## Mus musculus Tnpo3 Transportin-3 (entries 1 to 165 of 330)

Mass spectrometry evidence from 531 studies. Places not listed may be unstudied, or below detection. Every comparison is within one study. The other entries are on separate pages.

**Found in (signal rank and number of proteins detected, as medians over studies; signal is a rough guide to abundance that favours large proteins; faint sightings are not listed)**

ML-1 cells | #520 of 7000 (1 study)
MH22a cells | #690 of 6300 (1 study)
B16-F10 cells | #800 of 7400 (1 study)
N9 microglia | #790 of 6300 (1 study)
calvarial osteoblasts | #700 of 4800 (1 study)
immortalized macrophages | #760 of 4900 (1 study)
NSC-34 cells | #870 of 6300 (1 study)
Ba/F3 cells | #780 of 4900 (3 studies, 640 to 990)
gastruloids | #810 of 5000 (1 study)
AML cells | #940 of 5600 (1 study)
B16 cells | #940 of 5600 (1 study)
embryo head | #1100 of 7400 (1 study)
somites | #1200 of 7500 (1 study)
LLC cells | #1100 of 5500 (1 study)
anterior presomitic mesoderm | #1300 of 7500 (1 study)
LM3 cells | #1200 of 5800 (1 study)
blood progenitor cells | #1400 of 8300 (1 study)
posterior presomitic mesoderm | #1300 of 7400 (1 study)
head | #1200 of 5800 (1 study)
muscle satellite cells | #800 of 2700 (1 study)
C2C12 cells | #1200 of 6100 (2 studies, 1100 to 1400)
MutuDC cells | #1300 of 6400 (1 study)
retinal progenitor cells | #1100 of 4700 (1 study)
neural progenitor cells | #1100 of 4600 (2 studies, 900 to 1300)
round spermatids | #1300 of 6100 (2 studies, 720 to 1900)
embryonic cerebral cortex | #1300 of 6200 (2 studies, 1200 to 1500)
immortalized bone marrow-derived macrophages | #1200 of 5100 (3 studies, 1200 to 2000)
AML12 cells | #1100 of 4100 (3 studies, 910 to 1300)
small intestine | #1400 of 6000 (2 studies, 70 to 2600)
bone marrow pro/pre-B cells | #1100 of 4200 (1 study)
primary neurons | #1700 of 9200 (1 study)
paw skin | #1500 of 6900 (2 studies, 790 to 2200)
IMG microglial cells | #1600 of 7700 (2 studies, 1400 to 1700)
CT26 cells | #830 of 2100 (1 study)
muscle stem cells | #1500 of 6900 (1 study)
iKras PDAC cells | #1300 of 5100 (1 study)
neocortex | #1400 of 5100 (1 study)
tibialis anterior muscle | #850 of 2000 (1 study)
T cells | #1600 of 6800 (2 studies, 1500 to 1600)
peritoneal mast cells | #1300 of 4700 (1 study)
nucleus accumbens | #1400 of 5400 (1 study)
MPC3 cells | #980 of 2500 (1 study)
activated B cells | #1700 of 7800 (2 studies)
distal colon | #1500 of 6000 (1 study)
testis | #1500 of 5500 (8 studies, middle half 920 to 2000)
ileum | #1600 of 6100 (1 study)
TtT/GF cells | #890 of 2000 (1 study)
peritoneal exudate cells | #1400 of 4700 (1 study)
pancreatic cancer cells | #1700 of 7100 (1 study)
lymph node T cells | #1700 of 7000 (1 study)
Neuro-2a cells | #1700 of 7200 (2 studies, 1200 to 2300)
lung adenocarcinoma cells | #1500 of 5500 (1 study)
spinal cord stem cell cultures | #1400 of 4900 (1 study)
liver sinusoidal endothelial cells | #1600 of 6500 (1 study)
CLU177 cells | #1300 of 4100 (1 study)
cortical neurons (Mus musculus with West Nile virus) | #1400 of 4800 (1 study)
Th2 cells | #1800 of 7200 (2 studies, 1400 to 2100)
cortical astrocytes | #1700 of 6500 (1 study)
KPK cells | #1300 of 3700 (1 study)
spermatocytes | #1800 of 7000 (1 study)
cancer-associated fibroblasts | #1600 of 5500 (1 study)
NIH-3T3 cells | #1600 of 5300 (6 studies, 650 to 2300)
Hoxb8 progenitor cells | #1500 of 4800 (1 study)
proximal colon | #1700 of 5900 (1 study)
lens fiber cells | #1100 of 2300 (1 study)
cytotoxic T cells | #1800 of 6600 (5 studies, 1600 to 1900)
BMA3.1A7 cells | #1700 of 5500 (1 study)
neural stem cells | #1400 of 4000 (3 studies, 1200 to 2400)
spermatogonia | #1700 of 5900 (2 studies, 1700 to 1800)
Pfa1 embryonic fibroblasts | #990 of 1900 (1 study)
mammary tumor cells | #1200 of 2700 (1 study)
hippocampal neurons | #2000 of 7300 (2 studies, 1900 to 2000)
spinal cord macrophages | #2100 of 8400 (1 study)
kidney medullary cells | #1500 of 4200 (1 study)
NCU10K cells | #1400 of 3600 (1 study)
E0771 cells | #1800 of 6000 (1 study)
embryonic stem cells | #1600 of 4900 (25 studies, middle half 870 to 1900)
reticulocytes | #1100 of 2000 (1 study)
Pfa1 cells | #1500 of 4100 (1 study)
lung tumor | #1700 of 5000 (2 studies, 1500 to 1800)
BV-2 cells | #1900 of 6100 (4 studies, 1400 to 3000)
primary myoblasts | #1700 of 5000 (2 studies, 1400 to 2000)
thymus | #2100 of 7800 (3 studies, 1400 to 2400)
MEF cells | #1700 of 5100 (1 study)
spleen B cells | #1900 of 5900 (2 studies, 1500 to 2200)
preosteoclasts | #1800 of 5600 (1 study)
cortex | #1800 of 5400 (2 studies, 1500 to 2100)
spleen | #2100 of 7000 (10 studies, middle half 1700 to 2300)
embryonic fibroblasts | #2000 of 6400 (20 studies, middle half 1300 to 2200)
blastocyst | #1700 of 4400 (3 studies, 1500 to 2300)
pre-B cells | #1400 of 3100 (1 study)
bEnd.3 cells | #1800 of 5300 (2 studies, 1400 to 2200)
reprogrammed hepatocytes | #1600 of 3800 (1 study)
cortical neurons | #1900 of 5500 (7 studies, 1200 to 3600)
bone marrow monocytes | #1600 of 4100 (1 study)
thoracic aorta | #2300 of 7900 (1 study)
brain | #1900 of 5500 (38 studies, middle half 1600 to 2300)
CD4+ T cells | #2200 of 7100 (7 studies, 1400 to 3400)
fibroblasts | #2100 of 6400 (2 studies, 1100 to 3000)
B cells | #2000 of 6000 (3 studies, 800 to 2300)
pancreatic cancer organoids | #1900 of 5100 (1 study)
midbrain | #1900 of 5100 (1 study)
spinal cord neural stem cells | #1900 of 5400 (1 study)
thalamus | #2500 of 8800 (1 study)
cerebral cortex | #2100 of 6300 (11 studies, middle half 1700 to 2500)
back skin | #1600 of 3600 (1 study)
skin fibroblasts | #2000 of 5400 (1 study)
T-cell blasts | #1700 of 4100 (1 study)
calvaria | #1800 of 4600 (1 study)
neuroblastoma tumor | #2400 of 8200 (2 studies, 1300 to 3600)
tenocytes | #2100 of 6200 (1 study)
pericytes | #1900 of 5000 (1 study)
cardiac outflow tract | #2100 of 6200 (1 study)
hypothalamus | #2100 of 6200 (6 studies, 880 to 3000)
mixed forebrain culture | #1600 of 3300 (1 study)
lung | #2200 of 6600 (11 studies, middle half 2100 to 2500)
alveolar macrophages | #1700 of 4000 (1 study)
bone marrow-derived macrophages | #2200 of 6200 (8 studies, middle half 1600 to 2800)
CD8+ T cells | #2300 of 6700 (11 studies, middle half 1400 to 2500)
cortico-hippocampal neurons | #1700 of 3800 (1 study)
Hoxb8-derived neutrophils | #1700 of 3900 (1 study)
KP-1 cells | #1700 of 3600 (1 study)
lung fibroblasts | #2400 of 7100 (1 study)
naive CD4+ T cells | #1700 of 3800 (3 studies, 1600 to 2300)
embryo | #2100 of 5400 (2 studies, 990 to 3100)
ovary | #2300 of 6900 (2 studies, 2000 to 2600)
natural killer cells | #1900 of 4600 (2 studies)
MIN6 cells | #2100 of 5600 (2 studies, 1400 to 2900)
lens | #1600 of 3100 (2 studies, 1300 to 1800)
hepatocytes | #2500 of 7600 (3 studies, 1400 to 4100)
activated CD4+ T cells | #1900 of 4600 (2 studies, 1500 to 2400)
intestinal organoids | #2100 of 5300 (2 studies, 1700 to 2500)
pancreatic islets | #2400 of 7200 (4 studies, 1600 to 2700)
C2C12 myotubes | #2100 of 5300 (2 studies, 1600 to 2500)
diaphragm | #2300 of 6100 (1 study)
glomeruli | #2900 of 9700 (1 study)
bone marrow inflammatory monocytes | #2400 of 6700 (1 study)
J774A.1 cells | #2200 of 5900 (1 study)
olfactory bulb | #2000 of 4800 (2 studies, 1200 to 2900)
Hoxb8-FL cells | #1500 of 2600 (1 study)
medial prefrontal cortex | #1400 of 2400 (1 study)
forearm bone | #2400 of 6400 (1 study)
mIMCD-3 cells | #2100 of 5100 (2 studies, 2000 to 2200)
liver endothelial cells | #1900 of 4100 (1 study)
RAW264.7 cells | #2200 of 5300 (3 studies, 980 to 2400)
cultured hippocampal neurons | #2000 of 4400 (1 study)
alveolar type 2 cells | #1800 of 3700 (1 study)
forepaw | #1800 of 3500 (1 study)
hippocampus | #2100 of 4800 (31 studies, middle half 1700 to 2700)
spleen T cells | #1800 of 3300 (1 study)
tail tendon | #1500 of 2300 (1 study)
epididymal white adipose tissue | #2400 of 6200 (3 studies, 2100 to 3400)
subcutaneous adipose tissue | #2900 of 8700 (1 study)
colon | #2100 of 4800 (7 studies, 1800 to 4200)
corpus callosum | #2200 of 5100 (2 studies, 1700 to 2700)
peritoneal macrophages | #2500 of 6800 (1 study)
hematopoietic progenitor cells | #2500 of 6600 (1 study)
podocytes | #2700 of 7400 (1 study)
brown adipose tissue | #2100 of 4700 (5 studies, 1600 to 3400)
visceral adipose tissue | #2900 of 8700 (1 study)
activated splenocytes | #2200 of 5000 (1 study)
naive CD8+ T cells | #2200 of 4700 (2 studies, 1500 to 2900)
lung neutrophils | #2000 of 4000 (2 studies, 1600 to 2400)
striatum | #2400 of 5700 (7 studies, 1600 to 3200)
GT1-7 cells | #1900 of 3700 (1 study)